UGDH UDP-glucose 6-dehydrogenase in Felis catus

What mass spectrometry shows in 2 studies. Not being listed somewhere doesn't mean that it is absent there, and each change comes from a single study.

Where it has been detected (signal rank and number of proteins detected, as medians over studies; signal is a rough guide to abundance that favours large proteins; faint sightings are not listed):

connective tissue — no. 270 of 1800 (1 study)
renal cortex — no. 960 of 2600 (1 study)
renal medulla — no. 1200 of 2400 (1 study)
skeletal muscle — no. 1300 of 2100 (1 study)